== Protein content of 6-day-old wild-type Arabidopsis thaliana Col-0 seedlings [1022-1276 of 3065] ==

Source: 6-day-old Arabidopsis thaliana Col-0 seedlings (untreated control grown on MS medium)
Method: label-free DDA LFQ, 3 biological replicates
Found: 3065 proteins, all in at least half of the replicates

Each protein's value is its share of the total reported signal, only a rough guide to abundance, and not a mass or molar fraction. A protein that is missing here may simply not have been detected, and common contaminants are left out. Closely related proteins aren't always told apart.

BAG7, BAG family molecular chaperone regulator 7 [Q9LVA0]	0.014%
At1g66430, Probable fructokinase-6, chloroplastic [Q9C524]	0.014%
CYC1-1, Cytochrome c1 1, heme protein, mitochondrial [Q9LK29]	0.014%
DIT2-1, Dicarboxylate transporter 2.1, chloroplastic [Q9FMF7]	0.014%
MEC18.18, Aha1 domain-containing protein [Q9LHL7]	0.014%
SAL1, 3'(2'),5'-bisphosphate nucleotidase 1 [Q42546]	0.014%
GSL-OH, Probable 2-oxoacid dependent dioxygenase [Q9SKK4]	0.014%
GPAT4, Glycerol-3-phosphate 2-O-acyltransferase 4 [Q9LMM0]	0.014%
RPS29A, Small ribosomal subunit protein uS14z/uS14y/uS14x [Q680P8]	0.014%
BRR2A, DExH-box ATP-dependent RNA helicase DExH12 [Q9SYP1]	0.014%
At5g63680, Pyruvate kinase [Q9FFP6]	0.014%
At5g16590, Probable inactive receptor kinase At5g16590 [Q9FMD7]	0.014%
F26G5_50, At3g44100 [Q9LXQ2]	0.014%
RPL17, Large ribosomal subunit protein bL17c [Q9M385]	0.014%
At4g02580, NADH dehydrogenase [ubiquinone] flavoprotein 2, mitochondrial [O22769]	0.014%
TIC40, Protein TIC 40, chloroplastic [Q9FMD5]	0.014%
APG, GDSL esterase/lipase APG [Q9LU14]	0.014%
DRP1C, Phragmoplastin DRP1C [Q8LF21]	0.014%
SVR3, Putative elongation factor TypA-like SVR3, chloroplastic [F4K410]	0.014%
TMN12, Transmembrane 9 superfamily member 12 [F4JRE0]	0.014%
RPS26C, Small ribosomal subunit protein eS26x [Q9LYK9]	0.014%
PPDK, Pyruvate, phosphate dikinase 1, chloroplastic [O23404]	0.014%
RNJ, Ribonuclease J [Q84W56]	0.014%
CGS1, Cystathionine gamma-synthase 1, chloroplastic [P55217]	0.014%
SVB, At1g56580/F25P12_18 [Q9FXB0]	0.014%
ADF2, Actin-depolymerizing factor 2 [Q39251]	0.014%
HISN4, Imidazole glycerol phosphate synthase hisHF, chloroplastic [Q9SZ30]	0.014%
FTSZ1, Cell division protein FtsZ homolog 1, chloroplastic [Q42545]	0.014%
RPN9B, 26S proteasome non-ATPase regulatory subunit 13 homolog B [Q8GYA6]	0.014%
PTAC17, At1g80480 [Q9M8L6]	0.014%
CCH, Copper transport protein CCH [O82089]	0.014%
EIF4A3, Eukaryotic initiation factor 4A-III homolog [Q94A52]	0.014%
TMN3, Transmembrane 9 superfamily member 3 [Q9ZPS7]	0.014%
TIF3K1, Eukaryotic translation initiation factor 3 subunit K [Q9SZA3]	0.013%
PDH-E1 BETA, Pyruvate dehydrogenase E1 component subunit beta-2, chloroplastic [Q9C6Z3]	0.013%
At5g10920, Argininosuccinate lyase, chloroplastic [Q9LEU8]	0.013%
TUBB9, Tubulin beta-9 chain [P29517]	0.013%
PDIL1-3, Protein disulfide isomerase-like 1-3 [Q8VX13]	0.013%
VHA-F, V-type proton ATPase subunit F [Q9ZQX4]	0.013%
rpl20, Large ribosomal subunit protein bL20c [P56794]	0.013%
STIC2, Nucleoid-associated protein At2g24020, chloroplastic [O82230]	0.013%
GLB1, Nitrogen regulatory protein P-II homolog [Q9ZST4]	0.013%
At5g24490, 30S ribosomal protein [Q94K97]	0.013%
BIG5, Brefeldin A-inhibited guanine nucleotide-exchange protein 5 [F4IXW2]	0.013%
NAP1;2, Nucleosome assembly protein 1;2 [Q9ZUP3]	0.013%
rps19, Small ribosomal subunit protein uS19c [P56808]	0.013%, found in 2 of 3
rpoA, DNA-directed RNA polymerase subunit alpha [P56762]	0.013%
At3g12390, Nascent polypeptide-associated complex subunit alpha-like protein 1 [Q9LHG9]	0.013%
At5g36230, ARM repeat superfamily protein [Q93ZC2]	0.013%
CLPT2, ATP-dependent Clp protease ATP-binding subunit CLPT2, chloroplastic [Q8GW78]	0.013%
COX6B-1, Cytochrome c oxidase subunit 6b-1 [Q9S7L9]	0.013%
UCR1-1/UCR1-2, Cytochrome b-c1 complex subunit Rieske-1, mitochondrial [Q94JS0]	0.013%
At3g61260, Uncharacterized protein At3g61260 [Q9M2D8]	0.013%
EIF2B, Eukaryotic translation initiation factor 2 subunit beta [Q41969]	0.013%
At5g08300, Succinate--CoA ligase [ADP-forming] subunit alpha-1, mitochondrial [P68209]	0.013%
BGLU21, Beta-glucosidase 21 [Q9C525]	0.013%
CLMP1, Protein CLMP1 [O48802]	0.013%
NCL, Sodium/calcium exchanger NCL [Q8L636]	0.013%
RH38, DEAD-box ATP-dependent RNA helicase 38 [Q93ZG7]	0.013%
At4g09670, Uncharacterized oxidoreductase At4g09670 [Q9SZ83]	0.013%
SBT1.4, Subtilisin-like protease SBT1.4 [Q9LVJ1]	0.013%
FIP, AT5g02160 [Q9FPH2]	0.013%
SSU1, 3-isopropylmalate dehydratase small subunit 1 [Q9ZW85]	0.013%
PAP4, Probable plastid-lipid-associated protein 4, chloroplastic [Q9LU85]	0.013%
SOX, Sulfite oxidase [Q9S850]	0.013%
CYTB5-D, Cytochrome B5 isoform D [Q9ZWT2]	0.013%
At1g54220, Dihydrolipoyllysine-residue acetyltransferase component 3 of pyruvate dehydrogenase complex, mitochondrial [Q5M729]	0.013%
GGP1, Gamma-glutamyl peptidase 1 [Q9M0A7]	0.013%
CAS, Exportin-2 [Q9ZPY7]	0.013%
EMB1144, Chorismate synthase, chloroplastic [P57720]	0.013%
NSF, Vesicle-fusing ATPase [Q9M0Y8]	0.013%
AKR2B, Ankyrin repeat domain-containing protein 2B [Q29Q26]	0.013%
GLP1, Germin-like protein subfamily 3 member 1 [P94040]	0.013%
atpI, ATP synthase subunit a, chloroplastic [P56758]	0.013%
ZEP, Zeaxanthin epoxidase, chloroplastic [Q9FGC7]	0.013%
AXX17_At4g23330, GST C-terminal domain-containing protein [A0A178V2J1]	0.013%
NTF2B, Nuclear transport factor 2B [Q9C7F5]	0.013%
MCD7.8, Pyruvate kinase [Q9FM97]	0.013%
SKS5, AT1G76160 protein [Q9SGR6]	0.013%
CLC2, Clathrin light chain 2 [O04209]	0.013%
At2g21160, Translocon-associated protein subunit alpha [P45434]	0.013%
CYP19-3, Peptidyl-prolyl cis-trans isomerase CYP19-3 [Q38867]	0.013%
SAFE1, Rubisco methyltransferase family protein [Q8VZB5]	0.013%
CAP1, Cyclase-associated protein 1 [O65902]	0.012%
SBE2.2, 1,4-alpha-glucan-branching enzyme 2-2, chloroplastic/amyloplastic [Q9LZS3]	0.012%
GRXC2, Glutaredoxin-C2 [Q9FNE2]	0.012%
VLN3, Villin-3 [O81645]	0.012%
LIL3.2, Light-harvesting complex-like protein 3 isotype 2, chloroplastic [Q6NKS4]	0.012%
FLA1, Fasciclin-like arabinogalactan protein 1 [Q9FM65]	0.012%
F24K9.7, Eukaryotic translation initiation factor 3 subunit G [Q9SSJ0]	0.012%
ACX4, Acyl-coenzyme A oxidase 4, peroxisomal [Q96329]	0.012%
At5g19440, At5g19440 [Q29Q34]	0.012%
At5g51010, Rubredoxin-like superfamily protein [Q9FI47]	0.012%
RPS20B, Small ribosomal subunit protein uS10y [Q9STY6]	0.012%
T23J7.130, Aldose 1-epimerase [Q9STT3]	0.012%
ABCF1, ABC transporter F family member 1 [Q9FJH6]	0.012%
At2g25970, F17H15.1/F17H15.1 [O82762]	0.012%
GDI1, Guanosine nucleotide diphosphate dissociation inhibitor 1 [Q96254]	0.012%
PSL5, Probable glucan 1,3-alpha-glucosidase [Q9FN05]	0.012%
RPL36AA, Large ribosomal subunit protein eL42z/eL42y [O23290]	0.012%
RPL28, Large ribosomal subunit protein bL28c [O22795]	0.012%
RPL35B, Large ribosomal subunit protein uL29y [O80626]	0.012%
GSTU5, Glutathione S-transferase U5 [P46421]	0.012%
RIQ2, Transmembrane protein, putative (DUF1118) [Q94F10]	0.012%
CGR2, Probable pectin methylesterase CGR2 [Q9M2Y6]	0.012%
PER27, Peroxidase 27 [Q43735]	0.012%
At2g44790, Uclacyanin-2 [O80517]	0.012%
At1g62640, Beta-ketoacyl-[acyl-carrier-protein] synthase III, chloroplastic [P49243]	0.012%
At1g30630, Coatomer subunit epsilon-1 [Q9SA78]	0.012%
CHI1, Chalcone--flavanone isomerase 1 [P41088]	0.012%
CYP20-1, Peptidyl-prolyl cis-trans isomerase CYP20-1 [Q9SP02]	0.012%
PIP2-4, Probable aquaporin PIP2-4 [Q9FF53]	0.012%, found in 2 of 3
FOLD2, Bifunctional protein FolD 2 [Q9LHH7]	0.012%
At4g21105, Cytochrome-c oxidase/ electron carrier [A8MSE0]	0.012%
GAMMACAL2, Gamma carbonic anhydrase-like 2, mitochondrial [Q9SMN1]	0.012%
SCP2, Sterol carrier protein 2 [Q9FMN0]	0.012%
At5g06060, Tropinone reductase homolog At5g06060 [Q9LHT0]	0.012%
At1g51650, ATP synthase subunit epsilon, mitochondrial [Q96253]	0.012%
NTRC, NADPH-dependent thioredoxin reductase 3 [O22229]	0.012%
NAD9, NADH dehydrogenase [ubiquinone] iron-sulfur protein 3 [Q95748]	0.012%
FTSZ2-1, Cell division protein FtsZ homolog 2-1, chloroplastic [O82533]	0.012%
TOC33, Translocase of chloroplast 33, chloroplastic [O23680]	0.012%
VHA-B2, V-type proton ATPase subunit B2 [Q9SZN1]	0.012%
DEGP2, Protease Do-like 2, chloroplastic [O82261]	0.012%
GSH2, Glutathione synthetase, chloroplastic [P46416]	0.012%
CYP37, Peptidyl-prolyl cis-trans isomerase CYP37, chloroplastic [P82869]	0.012%
ALBA1, Alba DNA/RNA-binding protein [Q93VA8]	0.012%
OEP163, Outer envelope pore protein 16-3, chloroplastic/mitochondrial [O48528]	0.012%
CER2, Protein ECERIFERUM 2 [Q39048]	0.012%
RABB1C, Ras-related protein RABB1c [P92963]	0.012%
EIF5B1, Eukaryotic translation initiation factor 5B [F4I420]	0.012%
YLMG1-1/YLMG1-2, YlmG homolog protein 1-1, chloroplastic [Q9SRS3]	0.012%
XPO1, Protein EXPORTIN 1A [Q9SMV6]	0.012%
GDPDL4, Glycerophosphodiester phosphodiesterase GDPDL4 [Q9FJ62]	0.011%
At3g52990, Pyruvate kinase [Q94KE3]	0.011%
AXX17_At5g24570, Protein RETICULATA-RELATED 1, chloroplastic [A0A178UFS5]	0.011%
At2g34040, Apoptosis inhibitory protein 5 (API5) [O22957]	0.011%
MAH20.10, Ribosomal RNA small subunit methyltransferase J [Q93VT6]	0.011%
PAP2, Probable plastid-lipid-associated protein 2, chloroplastic [O49629]	0.011%
RAD23D, Ubiquitin receptor RAD23d [Q84L30]	0.011%
TPL/TPR1, Protein TOPLESS [Q94AI7]	0.011%
At5g13980, Probable alpha-mannosidase At5g13980 [Q8LPJ3]	0.011%
DHAR2, Glutathione S-transferase DHAR2 [Q9FRL8]	0.011%
At1g62780, Dimethylallyl, adenosine tRNA methylthiotransferase [Q8VY70]	0.011%
GSTU27, Glutathione S-transferase U27 [Q9LZG7]	0.011%
CCD1, Carotenoid 9,10(9',10')-cleavage dioxygenase 1 [O65572]	0.011%
PBC1, Proteasome subunit beta type-3-A [Q9XI05]	0.011%
At2g35040, AICARFT/IMPCHase bienzyme family protein [Q8RWT5]	0.011%
UGT89C1, Flavonol 7-O-rhamnosyltransferase [Q9LNE6]	0.011%
SDR1, (+)-neomenthol dehydrogenase [Q9M2E2]	0.011%
AGT2, Alanine--glyoxylate aminotransferase 2 homolog 1, mitochondrial [Q940M2]	0.011%
FAD6, Omega-6 fatty acid desaturase, chloroplastic [P46312]	0.011%
HCF101, Fe-S cluster assembly factor HCF101, chloroplastic [Q6STH5]	0.011%
SYP71, Syntaxin-71 [Q9SF29]	0.011%
RAF1.2, Rubisco accumulation factor 1.2, chloroplastic [Q9SR19]	0.011%
GATA, Glutamyl-tRNA(Gln) amidotransferase subunit A, chloroplastic/mitochondrial [Q9LI77]	0.011%
SMT2, 24-methylenesterol C-methyltransferase 2 [Q39227]	0.011%
SPP2, Probable sucrose-phosphatase 2 [Q9SJ66]	0.011%
At5g13030, Selenoprotein O [Q9C5L8]	0.011%
MTG13.11, Low-density receptor-like protein [A8MS48]	0.011%
PATL3, Patellin-3 [Q56Z59]	0.011%
CYT1, Mannose-1-phosphate guanylyltransferase 1 [O22287]	0.011%
CP33C, RNA-binding (RRM/RBD/RNP motifs) family protein [A8MS54]	0.011%
CINV1, Alkaline/neutral invertase CINV1 [Q9LQF2]	0.011%
At1g01080, At1g01080/T25K16_7 [Q8W592]	0.011%
ALEU, Thiol protease aleurain [Q8H166]	0.011%
VEP1, 3-oxo-Delta(4,5)-steroid 5-beta-reductase [Q9STX2]	0.011%
DBP, Remorin [O80837]	0.011%
ENODL15, Early nodulin-like protein 15 [Q9SZ51]	0.011%
UGE1, Bifunctional UDP-glucose 4-epimerase and UDP-xylose 4-epimerase 1 [Q42605]	0.011%
EDD1, Glycine--tRNA ligase, chloroplastic/mitochondrial 2 [Q8L785]	0.011%
T22K7_10, Nicalin [Q9M292]	0.011%
At5g44380, Berberine bridge enzyme-like 24 [Q9FKV0]	0.011%
RBG2, Glycine-rich RNA-binding protein 2, mitochondrial [Q9SVM8]	0.011%
SBT1.8, Subtilisin-like protease SBT1.8 [Q9ZUF6]	0.011%
GDH1, Glutamate dehydrogenase 1 [Q43314]	0.011%
rps11, Small ribosomal subunit protein uS11c [P56802]	0.011%
rps18, Small ribosomal subunit protein bS18c [P56807]	0.011%
GAL1, Galactokinase [Q9SEE5]	0.011%
OTC, Ornithine transcarbamylase, chloroplastic [O50039]	0.011%
VLN4, Villin-4 [O65570]	0.011%
NRP1, NAP1-related protein 1 [Q9CA59]	0.011%
PLC2, Phosphoinositide phospholipase C 2 [Q39033]	0.011%
rpl23-A, Large ribosomal subunit protein uL23cz/uL23cy [P61845]	0.011%
DEK3, DEK domain-containing chromatin-associated protein 3 [Q9SUA1]	0.011%
GRXS16, Bifunctional monothiol glutaredoxin-S16, chloroplastic [Q8H7F6]	0.011%
GLN1-1, Glutamine synthetase cytosolic isozyme 1-1 [Q56WN1]	0.011%
ACS, Acetyl-coenzyme A synthetase, chloroplastic/glyoxysomal [B9DGD6]	0.011%
RICE1, Protein RISC-INTERACTING CLEARING 3'-5' EXORIBONUCLEASE 1 [Q9SF21]	0.011%
PROC1, Pyrroline-5-carboxylate reductase [P54904]	0.011%
BCCP1, Biotin carboxyl carrier protein of acetyl-CoA carboxylase 1, chloroplastic [Q42533]	0.011%
LTA3, Dihydrolipoyllysine-residue acetyltransferase component 1 of pyruvate dehydrogenase complex, mitochondrial [Q0WQF7]	0.011%
TOM40-1, Mitochondrial import receptor subunit TOM40-1 [Q9LHE5]	0.011%
CAND1, Cullin-associated NEDD8-dissociated protein 1 [Q8L5Y6]	0.01%
SUR1, S-alkyl-thiohydroximate lyase SUR1 [Q9SIV0]	0.01%
PPC3-1.2, Probable protein phosphatase 2C 20 [Q9SIU8]	0.01%
PEX11D, Peroxisomal membrane protein 11D [O80845]	0.01%
At1g78820, EP1-like glycoprotein 1 [Q9ZVA1]	0.01%
TIC55, Protein TIC 55, chloroplastic [Q9SK50]	0.01%
PER16, Peroxidase 16 [Q96518]	0.01%
RH12, DEAD-box ATP-dependent RNA helicase 12 [Q9M2E0]	0.01%
PBE1, Proteasome subunit beta type-5-A [O23717]	0.01%
FLU, Protein FLUORESCENT IN BLUE LIGHT, chloroplastic [Q940U6]	0.01%
MIRO1, Mitochondrial Rho GTPase 1 [Q8RXF8]	0.01%
BOU, Mitochondrial carnitine/acylcarnitine carrier-like protein [Q93XM7]	0.01%
At3g04600, Tryptophan--tRNA ligase, cytoplasmic [Q9SR15]	0.01%
TUBB4, Tubulin beta-4 chain [P24636]	0.01%
AXX17_At3g54180, Rhodanese domain-containing protein [A0A178VA61]	0.01%
HOP1, Hsp70-Hsp90 organizing protein 1 [Q9LNB6]	0.01%
NOT10, AT5g35440/MOK9_2 [Q93ZI7]	0.01%
CGLD11, Uncharacterized protein [A8MQF3]	0.01%
At2g33220/MEE4, NADH dehydrogenase [ubiquinone] 1 alpha subcomplex subunit 13-B [O49313]	0.01%
ASD1, Alpha-L-arabinofuranosidase 1 [Q9SG80]	0.01%
rpl22, Large ribosomal subunit protein uL22c [P56795]	0.01%
PYRB, Aspartate carbamoyltransferase, chloroplastic [P49077]	0.01%
BPA1, Binding partner of ACD11 1 [Q9LFD5]	0.01%
CPN60B3, Chaperonin 60 subunit beta 3, chloroplastic [C0Z361]	0.01%
TMN1, Transmembrane 9 superfamily member 1 [Q940G0]	0.01%
PIN1, Peptidyl-prolyl cis-trans isomerase Pin1 [Q9SL42]	0.01%
PIP1-3, Aquaporin PIP1-3 [Q08733]	0.01%
At5g61970, Signal recognition particle subunit SRP68 [Q9FH46]	0.01%
OHP2, Light-harvesting complex-like protein OHP2, chloroplastic [Q9FEC1]	0.01%
UPL2, E3 ubiquitin-protein ligase UPL2 [Q8H0T4]	0.01%
GSTU17, Glutathione S-transferase U17 [Q9FUS8]	0.01%
RPL8A, Large ribosomal subunit protein uL2z [P46286]	0.01%
HP30-2, Chloroplastic import inner membrane translocase subunit HP30-2 [Q9FLT9]	0.01%
PATL4, Patellin-4 [Q94C59]	0.01%
TPLATE, Protein TPLATE [F4J8D3]	0.01%
CSI1, Protein CELLULOSE SYNTHASE INTERACTIVE 1 [F4IIM1]	0.01%
At2g35410, Putative chloroplast RNA binding protein [O82299]	0.01%
PNSB1, Photosynthetic NDH subunit of subcomplex B 1, chloroplastic [Q9S9N6]	0.01%
AXX17_At2g35990, EMB2799 [A0A178W0A1]	0.01%
AXX17_At2g23860, Vacuolar protein sorting-associated protein 54 N-terminal domain-containing protein [A0A178VX19]	0.0099%, found in 2 of 3
At4g33760, Aspartate--tRNA ligase, chloroplastic/mitochondrial [F4JJT9]	0.0099%
PP2AA2, Serine/threonine-protein phosphatase 2A 65 kDa regulatory subunit A beta isoform [Q38950]	0.0099%
CLPP6, ATP-dependent Clp protease proteolytic subunit 6, chloroplastic [Q9SAA2]	0.0099%
At1g21440, At1g21440 [Q501F7]	0.0099%
MRF3, MA3 DOMAIN-CONTAINING TRANSLATION REGULATORY FACTOR 3 [Q8W4Q4]	0.0099%
PBG1, Proteasome subunit beta type-4 [Q7DLR9]	0.0098%
ENODL19, Early nodulin-like protein 19 [Q9STZ8]	0.0098%
PRP8A/PRP8B, Pre-mRNA-processing-splicing factor 8A [Q9SSD2]	0.0098%
T22H22.25, Glycoprotein membrane GPI-anchored [Q9ZVL0]	0.0098%
OEP24B, Outer envelope pore protein 24B, chloroplastic [Q8H0Y1]	0.0098%
ECR1, NEDD8-activating enzyme E1 catalytic subunit [O65041]	0.0098%
HSK, Homoserine kinase [Q8L7R2]	0.0098%
PAT, Bifunctional aspartate aminotransferase and glutamate/aspartate-prephenate aminotransferase [Q9SIE1]	0.0098%
ACLA-3, ATP-citrate synthase alpha chain protein 3 [O80526]	0.0098%
HIRD11, Dehydrin HIRD11 [Q9SLJ2]	0.0098%
CYS4, Cysteine proteinase inhibitor 4 [Q84WT8]	0.0097%
GWD3, Phosphoglucan, water dikinase, chloroplastic [Q6ZY51]	0.0097%
NOT1, Transcription regulator [F4HVV7]	0.0097%
At1g72550, Phenylalanine--tRNA ligase beta subunit, cytoplasmic [Q9SGE9]	0.0097%
CLB, Calcium-dependent lipid-binding protein [Q9LEX1]	0.0096%
OASC, Cysteine synthase, mitochondrial [Q43725]	0.0096%
AKHSDH2, Bifunctional aspartokinase/homoserine dehydrogenase 2, chloroplastic [O81852]	0.0096%